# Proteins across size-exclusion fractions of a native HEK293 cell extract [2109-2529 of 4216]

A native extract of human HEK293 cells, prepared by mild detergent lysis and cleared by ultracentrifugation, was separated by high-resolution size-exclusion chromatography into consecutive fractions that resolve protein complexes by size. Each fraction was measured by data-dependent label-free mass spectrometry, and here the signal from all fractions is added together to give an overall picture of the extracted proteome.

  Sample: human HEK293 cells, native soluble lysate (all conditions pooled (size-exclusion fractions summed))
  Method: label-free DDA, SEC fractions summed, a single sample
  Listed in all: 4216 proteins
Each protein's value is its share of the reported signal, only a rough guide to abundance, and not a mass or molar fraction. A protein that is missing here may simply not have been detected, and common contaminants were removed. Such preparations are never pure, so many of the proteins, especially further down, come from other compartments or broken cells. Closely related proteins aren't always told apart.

2109. C1orf198	31 ppm, usual location: cytoplasm
2110. MARCHF5	31 ppm, usual location: mitochondrion and endoplasmic reticulum
2111. COX7A2L	31 ppm, usual location: mitochondrion
2112. CTBP1	31 ppm, usual location: cytoplasm and nucleus
2113. MRPL40	31 ppm, usual location: mitochondrion
2114. LASP1	31 ppm, usual location: cytoplasm and cell cortex
2115. ERH	31 ppm, usual location: nucleus
2116. NUP88	31 ppm, usual location: nucleus and nuclear pore complex
2117. MMS19	31 ppm, usual location: nucleus and cytoplasm
2118. CORO1B	31 ppm, usual location: cytoplasm and cytoskeleton
2119. YME1L1	31 ppm, usual location: mitochondrion
2120. PCCB	31 ppm, usual location: mitochondrion
2121. TIMM8A	31 ppm, usual location: mitochondrion
2122. SLC39A14	31 ppm, usual location: cell membrane and apical cell membrane
2123. EIF2AK2	31 ppm, usual location: cytoplasm and nucleus
2124. ADD1	31 ppm, usual location: cytoplasm and cytoskeleton
2125. ATP6V1H	31 ppm, usual location: cytoplasmic vesicle and clathrin-coated vesicle membrane
2126. GINS2	31 ppm, usual location: nucleus and chromosome
2127. HTT	31 ppm, usual location: cytoplasm and nucleus
2128. NUBP1	31 ppm, usual location: cytoplasm and nucleus
2129. GALM	31 ppm, usual location: cytoplasm
2130. MRPL20	31 ppm, usual location: mitochondrion
2131. MINPP1	31 ppm, usual location: endoplasmic reticulum and secreted
2132. NT5DC2	31 ppm, usual location: cytoplasm
2133. CHID1	31 ppm, usual location: secreted and lysosome
2134. TATDN1	30 ppm, usual location: nucleus
2135. RAB35	30 ppm, usual location: cell membrane and membrane
2136. MFN2	30 ppm, usual location: mitochondrion
2137. DCPS	30 ppm, usual location: cytoplasm and nucleus
2138. GPKOW	30 ppm, usual location: nucleus
2139. UNG	30 ppm, usual location: mitochondrion and nucleus
2140. RHEB	30 ppm, usual location: endomembrane system and lysosome
2141. SCIN	30 ppm, usual location: cytoplasm and cytoskeleton
2142. ATP6V1D	30 ppm, usual location: membrane and cytoplasmic vesicle
2143. GSTZ1	30 ppm, usual location: cytoplasm
2144. CDK5RAP3	30 ppm, usual location: endoplasmic reticulum and cytoplasm
2145. NUP37	30 ppm, usual location: chromosome and centromere
2146. GCC2	30 ppm, usual location: cytoplasm and Golgi
2147. NUDT9	30 ppm, usual location: mitochondrion
2148. CCDC25	30 ppm, usual location: cell membrane and endomembrane system
2149. HDHD2	30 ppm
2150. NUDT15	30 ppm
2151. GMPR2	30 ppm
2152. FKBP2	30 ppm, usual location: endoplasmic reticulum
2153. MRPL58	30 ppm, usual location: mitochondrion
2154. CNPY3	30 ppm, usual location: endoplasmic reticulum
2155. IFT27	30 ppm, usual location: cell projection and cilium
2156. ATG9A	30 ppm, usual location: preautophagosomal structure membrane and cytoplasmic vesicle
2157. CASP8	30 ppm, usual location: cytoplasm and nucleus
2158. KYAT1	30 ppm, usual location: cytoplasm and cytosol
2159. BRI3BP	30 ppm, usual location: mitochondrion
2160. PUM1	30 ppm, usual location: cytoplasm and p-body
2161. TBC1D15	30 ppm, usual location: cytoplasm
2162. MOB4	30 ppm, usual location: cytoplasm and perinuclear region
2163. DPM3	30 ppm, usual location: endoplasmic reticulum
2164. IST1	29 ppm, usual location: cytoplasmic vesicle and cytoplasm
2165. TIGAR	29 ppm, usual location: cytoplasm and nucleus
2166. NUDCD1	29 ppm, usual location: cytoplasm and nucleus
2167. DIP2B	29 ppm, usual location: cell projection and dendrite
2168. UBXN4	29 ppm, usual location: endoplasmic reticulum and nucleus
2169. MKI67	29 ppm, usual location: chromosome and nucleus
2170. NDUFA11	29 ppm, usual location: mitochondrion
2171. MIEN1	29 ppm, usual location: cytoplasm and cytosol
2172. TRMT1	29 ppm, usual location: mitochondrion and nucleus
2173. BCKDHA	29 ppm, usual location: mitochondrion
2174. TSPAN3	29 ppm, usual location: membrane
2175. MRPL27	29 ppm, usual location: mitochondrion
2176. SPRYD4	29 ppm
2177. PPCDC	29 ppm
2178. SRSF7	29 ppm, usual location: nucleus and cytoplasm
2179. SCARB1	29 ppm, usual location: cell membrane and membrane
2180. KIAA2013	29 ppm, usual location: membrane
2181. MON2	29 ppm, usual location: early endosome membrane
2182. RTF2	29 ppm, usual location: chromosome
2183. MGMT	29 ppm, usual location: nucleus
2184. ATG3	29 ppm, usual location: cytoplasm
2185. RTCA	29 ppm, usual location: nucleus and nucleoplasm
2186. GIT1	29 ppm, usual location: cytoplasm and synapse
2187. PRAF2	29 ppm, usual location: endosome membrane
2188. NDUFB5	29 ppm, usual location: mitochondrion
2189. SLC38A2	28 ppm, usual location: cell membrane
2190. HECTD1	28 ppm
2191. WASHC2A/WASHC2C	28 ppm, usual location: early endosome membrane and cell membrane
2192. RAB5B	28 ppm, usual location: cell membrane and early endosome membrane
2193. CAMK1	28 ppm, usual location: cytoplasm and nucleus
2194. MRPL18	28 ppm, usual location: mitochondrion
2195. TSSC4	28 ppm, usual location: nucleus and cytoplasm
2196. TK1	28 ppm, usual location: cytoplasm
2197. GABPA	28 ppm, usual location: nucleus
2198. SYMPK	28 ppm, usual location: cytoplasm and cytoskeleton
2199. RPS27L	28 ppm
2200. RAD51	28 ppm, usual location: nucleus and cytoplasm
2201. PROCR	28 ppm, usual location: membrane
2202. RRP1B	28 ppm, usual location: nucleus and nucleolus
2203. EARS2	28 ppm, usual location: mitochondrion
2204. DNAH5	28 ppm, usual location: cytoplasm and cytoskeleton
2205. PPCS	28 ppm
2206. ANKHD1	28 ppm, usual location: cytoplasm
2207. MACROD1	28 ppm, usual location: nucleus
2208. ABCF1	28 ppm, usual location: cytoplasm and nucleus
2209. RNF114	28 ppm, usual location: cytoplasm and nucleus
2210. CASP7	28 ppm, usual location: cytoplasm and cytosol
2211. P3H1	28 ppm, usual location: endoplasmic reticulum and secreted
2212. AARSD1	28 ppm, usual location: cytoplasm
2213. GGA1	28 ppm, usual location: Golgi and endosome membrane
2214. SPC25	28 ppm, usual location: nucleus and chromosome
2215. SHROOM3	28 ppm, usual location: cell junction and adherens junction
2216. TMEM94	28 ppm, usual location: endoplasmic reticulum
2217. STRN3	28 ppm, usual location: cytoplasm and membrane
2218. MRPL16	28 ppm, usual location: mitochondrion
2219. POLR2H	28 ppm, usual location: nucleus and nucleolus
2220. RABGGTA	27 ppm
2221. MTCH1	27 ppm, usual location: mitochondrion
2222. CTNND1	27 ppm, usual location: cell junction and adherens junction
2223. KLC4	27 ppm, usual location: cytoplasm and cytoskeleton
2224. EPHA2	27 ppm, usual location: cell membrane and cell projection
2225. SETD7	27 ppm, usual location: nucleus and chromosome
2226. MRPL48	27 ppm, usual location: mitochondrion
2227. GOLM2	27 ppm, usual location: membrane
2228. RMDN1	27 ppm, usual location: cytoplasm and cytoskeleton
2229. GTPBP4	27 ppm, usual location: nucleus and nucleolus
2230. TIMELESS	27 ppm, usual location: nucleus and chromosome
2231. TSG101	27 ppm, usual location: cytoplasm and early endosome membrane
2232. EMG1	27 ppm, usual location: nucleus and nucleolus
2233. POMP	27 ppm, usual location: cytoplasm and cytosol
2234. ITPK1	27 ppm
2235. COL6A1	27 ppm, usual location: secreted and extracellular space
2236. LMNB2	27 ppm, usual location: nucleus
2237. BET1	27 ppm, usual location: endoplasmic reticulum and Golgi
2238. RABL3	27 ppm
2239. ASRGL1	27 ppm, usual location: cytoplasm
2240. TMED1	27 ppm, usual location: cell membrane and endoplasmic reticulum
2241. SCRN3	27 ppm
2242. WAPL	27 ppm, usual location: nucleus and chromosome
2243. TIMM10	27 ppm, usual location: mitochondrion
2244. SMAP	27 ppm
2245. MEPCE	27 ppm, usual location: nucleus
2246. NIPSNAP2	27 ppm, usual location: mitochondrion
2247. PRKAA1	27 ppm, usual location: cytoplasm and nucleus
2248. FAHD1	27 ppm, usual location: mitochondrion and cytoplasm
2249. ZC3HC1	27 ppm, usual location: nucleus
2250. PDXDC1	27 ppm
2251. GPAA1	27 ppm, usual location: endoplasmic reticulum
2252. HNRNPLL	27 ppm
2253. ZFR	27 ppm, usual location: nucleus and cytoplasm
2254. SARM1	27 ppm, usual location: cytoplasm and cell projection
2255. ENY2	27 ppm, usual location: nucleus and nucleoplasm
2256. HARS2	27 ppm, usual location: mitochondrion
2257. VPS13C	27 ppm, usual location: mitochondrion and lipid droplet
2258. PCYOX1	27 ppm, usual location: lysosome
2259. GATAD2A	27 ppm, usual location: nucleus and chromosome
2260. ZPR1	27 ppm, usual location: nucleus and nucleolus
2261. CDKAL1	27 ppm, usual location: endoplasmic reticulum
2262. PRRC2C	27 ppm, usual location: cytoplasm and stress granule
2263. CNN2	27 ppm
2264. BAG3	27 ppm, usual location: nucleus and cytoplasm
2265. PANK4	27 ppm, usual location: cytoplasm
2266. LSM6	27 ppm, usual location: cytoplasm and nucleus
2267. POLRMT	26 ppm, usual location: mitochondrion
2268. EXOSC3	26 ppm, usual location: cytoplasm and nucleus
2269. SIRT1	26 ppm, usual location: nucleus and pml body
2270. NT5C	26 ppm, usual location: cytoplasm
2271. DERA	26 ppm, usual location: cytoplasm and cytoplasmic granule
2272. MTRR	26 ppm, usual location: cytoplasm
2273. PRPF4	26 ppm, usual location: nucleus
2274. NT5C3B	26 ppm, usual location: cytoplasm
2275. PDHX	26 ppm, usual location: mitochondrion
2276. HAUS6	26 ppm, usual location: cytoplasm and cytoskeleton
2277. MAPRE2	26 ppm, usual location: cytoplasm and cytoskeleton
2278. PLXNB2	26 ppm, usual location: cell membrane
2279. LNPK	26 ppm, usual location: endoplasmic reticulum
2280. REEP5	26 ppm, usual location: endoplasmic reticulum and sarcoplasmic reticulum membrane
2281. QTRT2	26 ppm, usual location: cytoplasm and mitochondrion
2282. SRC	26 ppm, usual location: cell membrane and mitochondrion
2283. GAMT	26 ppm
2284. ACBD5	26 ppm, usual location: peroxisome
2285. CLN6	26 ppm, usual location: endoplasmic reticulum
2286. SEC62	26 ppm, usual location: endoplasmic reticulum
2287. IVNS1ABP	26 ppm, usual location: cytoplasm and cytoskeleton
2288. ERO1B	25 ppm, usual location: endoplasmic reticulum
2289. SLC7A5	25 ppm, usual location: apical cell membrane and cell membrane
2290. TUBB4A	25 ppm, usual location: cytoplasm and cytoskeleton
2291. MAD1L1	25 ppm, usual location: nucleus and chromosome
2292. SERBP1	25 ppm, usual location: cytoplasm and nucleus
2293. IWS1	25 ppm, usual location: nucleus
2294. FUCA2	25 ppm, usual location: secreted
2295. DHCR24	25 ppm, usual location: endoplasmic reticulum and Golgi
2296. GINS1	25 ppm, usual location: nucleus and chromosome
2297. EPCAM	25 ppm, usual location: lateral cell membrane and cell junction
2298. CDC5L	25 ppm, usual location: nucleus and cytoplasm
2299. MOCS2	25 ppm, usual location: cytoplasm and cytosol
2300. SLC2A1	25 ppm, usual location: cell membrane and melanosome
2301. OPTN	25 ppm, usual location: cytoplasm and perinuclear region
2302. ALG5	25 ppm, usual location: endoplasmic reticulum
2303. GNG5	25 ppm, usual location: cell membrane
2304. TUBGCP3	25 ppm, usual location: cytoplasm and cytoskeleton
2305. FAM169A	25 ppm, usual location: nucleus
2306. TMF1	25 ppm, usual location: cytoplasm and nucleus
2307. FAR1	25 ppm, usual location: peroxisome
2308. FKBP9	25 ppm, usual location: endoplasmic reticulum
2309. CIT	25 ppm, usual location: cytoplasm
2310. THEM6	25 ppm, usual location: secreted
2311. PRPF3	25 ppm, usual location: nucleus
2312. UBE2A	25 ppm, usual location: late endosome and lysosome
2313. CTSA	25 ppm, usual location: lysosome
2314. ARL2	25 ppm, usual location: mitochondrion and cytoplasm
2315. EML2	25 ppm, usual location: cytoplasm and cytoskeleton
2316. UBXN7	25 ppm, usual location: nucleus
2317. UCK2	25 ppm
2318. SH3BP1	25 ppm, usual location: cell projection and cell junction
2319. SMARCC1	25 ppm, usual location: nucleus and cytoplasm
2320. UTP25	25 ppm, usual location: nucleus and nucleolus
2321. YY1	25 ppm, usual location: nucleus
2322. CRYZL1	25 ppm, usual location: early endosome
2323. PEA15	25 ppm, usual location: cytoplasm
2324. PREPL	25 ppm, usual location: cytoplasm and cytosol
2325. CASK	25 ppm, usual location: nucleus and cytoplasm
2326. GOSR1	25 ppm, usual location: Golgi
2327. PNMA2	25 ppm, usual location: nucleus and nucleolus
2328. ASPSCR1	25 ppm, usual location: endomembrane system and endoplasmic reticulum
2329. CTDP1	25 ppm, usual location: nucleus and cytoplasm
2330. CHMP1A	25 ppm, usual location: cytoplasm and endosome membrane
2331. NDC1	25 ppm, usual location: nucleus and nuclear pore complex
2332. METTL1	25 ppm, usual location: nucleus
2333. PPP2R1B	25 ppm
2334. FKBP15	25 ppm, usual location: cytoplasm and cell projection
2335. TTC19	25 ppm, usual location: mitochondrion
2336. FNBP1	25 ppm, usual location: cytoplasm and cytoskeleton
2337. CERT1	25 ppm, usual location: cytoplasm and Golgi
2338. MRPS11	25 ppm, usual location: mitochondrion
2339. IKBKG	25 ppm, usual location: cytoplasm and nucleus
2340. DEGS1	24 ppm, usual location: mitochondrion and endoplasmic reticulum
2341. ERC1	24 ppm, usual location: cytoplasm and cytoskeleton
2342. STX5	24 ppm, usual location: endoplasmic reticulum and Golgi
2343. HLA-C	24 ppm, usual location: cell membrane and endoplasmic reticulum
2344. PIH1D1	24 ppm, usual location: nucleus
2345. THOC3	24 ppm, usual location: nucleus
2346. CFAP20	24 ppm, usual location: nucleus and cytoplasm
2347. THNSL1	24 ppm
2348. ALDH16A1	24 ppm
2349. YTHDF3	24 ppm, usual location: cytoplasm and cytosol
2350. SNRNP70	24 ppm, usual location: nucleus and nucleoplasm
2351. ANAPC1	24 ppm
2352. OSBPL11	24 ppm, usual location: late endosome membrane and Golgi
2353. NME3	24 ppm, usual location: mitochondrion and cytoplasm
2354. METTL13	24 ppm, usual location: cytoplasm and nucleus
2355. PIGK	24 ppm, usual location: endoplasmic reticulum
2356. TYSND1	24 ppm, usual location: peroxisome
2357. MTIF2	24 ppm, usual location: mitochondrion
2358. COG7	24 ppm, usual location: Golgi
2359. NRBP1	24 ppm, usual location: cytoplasm and cell cortex
2360. CXADR	24 ppm, usual location: cell membrane and basolateral cell membrane
2361. LSR	24 ppm, usual location: cell membrane and cell junction
2362. POLR3A	24 ppm, usual location: nucleus and cytoplasm
2363. CYFIP2	24 ppm, usual location: cytoplasm and nucleus
2364. MAP2K4	24 ppm, usual location: cytoplasm and nucleus
2365. EXOSC7	24 ppm, usual location: nucleus and nucleolus
2366. CDK5	24 ppm, usual location: cytoplasm and nucleus
2367. ARG2	24 ppm, usual location: mitochondrion
2368. LPCAT1	24 ppm, usual location: endoplasmic reticulum and Golgi
2369. CUL5	24 ppm, usual location: nucleus
2370. GRWD1	24 ppm, usual location: nucleus and nucleolus
2371. SNF8	24 ppm, usual location: cytoplasm and endosome membrane
2372. S100A13	24 ppm, usual location: cytoplasm and secreted
2373. STAM2	24 ppm, usual location: cytoplasm and early endosome membrane
2374. PPIL3	24 ppm
2375. KIF21A	24 ppm, usual location: cytoplasm and cytoskeleton
2376. FAM91A1	24 ppm, usual location: Golgi and cytoplasmic vesicle
2377. LSM1	24 ppm, usual location: cytoplasm and p-body
2378. CTSL	24 ppm, usual location: lysosome and apical cell membrane
2379. CFDP1	24 ppm, usual location: chromosome and centromere
2380. U2AF2	24 ppm, usual location: nucleus
2381. CMTR1	23 ppm, usual location: nucleus
2382. CAP2	23 ppm, usual location: cell membrane
2383. STAT1	23 ppm, usual location: cytoplasm and nucleus
2384. FXN	23 ppm, usual location: mitochondrion and cytoplasm
2385. GOLPH3	23 ppm, usual location: Golgi and mitochondrion
2386. SEPTIN3	23 ppm, usual location: cytoplasm and cytoskeleton
2387. SSU72	23 ppm, usual location: nucleus and cytoplasm
2388. LIMA1	23 ppm, usual location: cytoplasm and cell junction
2389. DDX42	23 ppm, usual location: cytoplasm and nucleus
2390. PTGR2	23 ppm, usual location: cytoplasm
2391. LCLAT1	23 ppm, usual location: endoplasmic reticulum
2392. STX4	23 ppm, usual location: cell membrane and cell projection
2393. ARHGEF1	23 ppm, usual location: cytoplasm and membrane
2394. BID	23 ppm, usual location: cytoplasm and mitochondrion
2395. SQSTM1	23 ppm, usual location: cytoplasmic vesicle and autophagosome
2396. LMCD1	23 ppm, usual location: cytoplasm and nucleus
2397. DHRS4/DHRS4L2	23 ppm, usual location: peroxisome and nucleus
2398. PREB	23 ppm, usual location: endoplasmic reticulum and nucleus
2399. CDC34	23 ppm, usual location: cytoplasm and nucleus
2400. EXOSC2	23 ppm, usual location: cytoplasm and nucleus
2401. ADGRE5	23 ppm, usual location: cell membrane and secreted
2402. GNE	23 ppm, usual location: cytoplasm and cytosol
2403. RLIG1	23 ppm
2404. PRPF39	23 ppm, usual location: nucleus
2405. RB1CC1	23 ppm, usual location: nucleus and cytoplasm
2406. NAGA	23 ppm, usual location: lysosome
2407. LSM5	23 ppm, usual location: nucleus
2408. DIAPH2	23 ppm, usual location: cytoplasm and cytosol
2409. CDIPT	23 ppm, usual location: endoplasmic reticulum and cell membrane
2410. MRPS30	23 ppm, usual location: mitochondrion
2411. RABGAP1	23 ppm, usual location: cytoplasm and cytosol
2412. COX6B1	23 ppm, usual location: mitochondrion
2413. WDR11	23 ppm, usual location: cytoplasm and cytoskeleton
2414. ARFGAP3	23 ppm, usual location: cytoplasm and Golgi
2415. DCTD	23 ppm
2416. ATP6V0D1	23 ppm, usual location: membrane and lysosome
2417. BTAF1	23 ppm, usual location: nucleus
2418. DNAJB6	22 ppm, usual location: cytoplasm and perinuclear region
2419. EIF2D	22 ppm, usual location: cytoplasm
2420. SCO1	22 ppm, usual location: mitochondrion
2421. CDC27	22 ppm, usual location: nucleus and cytoplasm
2422. PSMD9	22 ppm
2423. SDHD	22 ppm, usual location: mitochondrion
2424. SRA1	22 ppm, usual location: nucleus and cytoplasm
2425. POLR3C	22 ppm, usual location: nucleus
2426. TMX2	22 ppm, usual location: endoplasmic reticulum and mitochondrion
2427. EIF2B5	22 ppm, usual location: cytoplasm and cytosol
2428. SF3B6	22 ppm, usual location: nucleus
2429. NFYC	22 ppm, usual location: nucleus
2430. COX14	22 ppm, usual location: mitochondrion
2431. SBNO1	22 ppm, usual location: nucleus
2432. CASP8AP2	22 ppm, usual location: cytoplasm and nucleus
2433. GMPPB	22 ppm, usual location: cytoplasm
2434. ABHD11	22 ppm, usual location: mitochondrion
2435. SLC25A4	22 ppm, usual location: mitochondrion and membrane
2436. CDS2	22 ppm, usual location: endoplasmic reticulum
2437. MXRA7	22 ppm, usual location: membrane
2438. NCBP1	22 ppm, usual location: nucleus and cytoplasm
2439. XIAP	22 ppm, usual location: cytoplasm and nucleus
2440. NME4	22 ppm, usual location: mitochondrion
2441. MRPS24	22 ppm, usual location: mitochondrion
2442. DHRS7	22 ppm, usual location: endoplasmic reticulum
2443. P4HA2	22 ppm, usual location: endoplasmic reticulum
2444. UAP1L1	22 ppm
2445. SHOC2	22 ppm, usual location: cytoplasm and nucleus
2446. MYO18A	22 ppm, usual location: Golgi and cytoplasm
2447. ANXA3	22 ppm
2448. SLMAP	22 ppm, usual location: cell membrane and sarcolemma
2449. ELMOD2	22 ppm
2450. PKN1	22 ppm, usual location: cytoplasm and nucleus
2451. MTOR	22 ppm, usual location: lysosome and endoplasmic reticulum
2452. SRGAP2	21 ppm, usual location: cell membrane and cell projection
2453. MCU	21 ppm, usual location: mitochondrion
2454. AP3S1	21 ppm, usual location: Golgi and cytoplasmic vesicle membrane
2455. ADA	21 ppm, usual location: cell membrane and cell junction
2456. WASF2	21 ppm, usual location: cytoplasm and cytoskeleton
2457. AIDA	21 ppm
2458. GLB1	21 ppm, usual location: lysosome and cytoplasm
2459. SNCA	21 ppm, usual location: cytoplasm and membrane
2460. ACTMAP	21 ppm, usual location: cytoplasm
2461. GPT2	21 ppm
2462. USP8	21 ppm, usual location: cytoplasm and nucleus
2463. MPDZ	21 ppm, usual location: cell membrane and apical cell membrane
2464. SCCPDH	21 ppm
2465. MEMO1	21 ppm
2466. SCML1	21 ppm, usual location: nucleus
2467. USP48	21 ppm, usual location: cytoplasm and nucleus
2468. KNL1	21 ppm, usual location: nucleus and chromosome
2469. ABHD14B	21 ppm, usual location: cytoplasm and nucleus
2470. SRP19	21 ppm, usual location: cytoplasm and nucleus
2471. GCSH	21 ppm, usual location: mitochondrion
2472. SNRPG/SNRPGP15	21 ppm, usual location: cytoplasm and cytosol
2473. NCAPG2	21 ppm, usual location: nucleus
2474. GRAMD1A	21 ppm, usual location: endoplasmic reticulum and cell membrane
2475. UHRF1	21 ppm, usual location: nucleus
2476. TMEM14C	21 ppm, usual location: mitochondrion
2477. CLTCL1	21 ppm, usual location: cytoplasmic vesicle membrane and membrane
2478. PSME4	21 ppm, usual location: cytoplasm and cytosol
2479. TMX3	21 ppm, usual location: endoplasmic reticulum
2480. NOSIP	21 ppm, usual location: cytoplasm and nucleus
2481. BDH2	21 ppm, usual location: cytoplasm
2482. CSTF2T	21 ppm, usual location: nucleus
2483. UBE2H	21 ppm
2484. GEMIN6	21 ppm, usual location: nucleus and nucleoplasm
2485. KIAA0319L	21 ppm, usual location: cytoplasmic granule membrane and Golgi
2486. EXOSC5	21 ppm, usual location: nucleus and nucleolus
2487. EXOSC4	21 ppm, usual location: cytoplasm and nucleus
2488. OCRL	21 ppm, usual location: cytoplasmic vesicle and phagosome membrane
2489. RELCH	21 ppm, usual location: recycling endosome and Golgi
2490. PHAX	21 ppm, usual location: nucleus and nucleoplasm
2491. CTSZ	21 ppm, usual location: lysosome
2492. RHOT1	21 ppm, usual location: mitochondrion
2493. PTBP2	21 ppm, usual location: nucleus
2494. LCMT1	21 ppm
2495. C5orf22	21 ppm
2496. ICMT	20 ppm, usual location: endoplasmic reticulum
2497. GID8	20 ppm, usual location: cytoplasm and nucleus
2498. GTF3C1	20 ppm, usual location: nucleus
2499. RSU1	20 ppm
2500. OCIAD2	20 ppm, usual location: endosome and mitochondrion
2501. OCLN	20 ppm, usual location: cell membrane and cell junction
2502. LYPLA2	20 ppm, usual location: cytoplasm
2503. CFAP298	20 ppm, usual location: cytoplasm and cytoskeleton
2504. DDX56	20 ppm, usual location: nucleus and nucleolus
2505. RAP2C/RAP2A	20 ppm, usual location: cytoplasm and recycling endosome membrane
2506. EMC4	20 ppm, usual location: endoplasmic reticulum
2507. B3GLCT	20 ppm, usual location: endoplasmic reticulum
2508. MPC2	20 ppm, usual location: mitochondrion
2509. TOR1A	20 ppm, usual location: endoplasmic reticulum and nucleus
2510. RBP1	20 ppm, usual location: cytoplasm and lipid droplet
2511. RAP1GDS1	20 ppm, usual location: cytoplasm and cytosol
2512. NOTCH2	20 ppm, usual location: cell membrane and nucleus
2513. FYCO1	20 ppm, usual location: cytoplasmic vesicle and autophagosome
2514. AUP1	20 ppm, usual location: endoplasmic reticulum and lipid droplet
2515. ACBD6	20 ppm, usual location: cytoplasm and nucleus
2516. WDR70	20 ppm
2517. H2BC21/H2BC3/H2BC17/…	20 ppm, usual location: nucleus and chromosome
2518. MRPL57	20 ppm, usual location: mitochondrion
2519. LSM4	20 ppm, usual location: nucleus
2520. RPE	20 ppm
2521. LXN	20 ppm, usual location: cytoplasm
2522. GSE1	20 ppm
2523. HEXIM1	20 ppm, usual location: nucleus and cytoplasm
2524. RAB9A	20 ppm, usual location: cell membrane and endoplasmic reticulum
2525. KDELR1	20 ppm, usual location: Golgi and cytoplasmic vesicle
2526. BNIP1	20 ppm, usual location: endoplasmic reticulum and mitochondrion
2527. TBL2	20 ppm
2528. RUFY1	20 ppm, usual location: early endosome membrane
2529. PCID2	20 ppm, usual location: cytoplasm and nucleus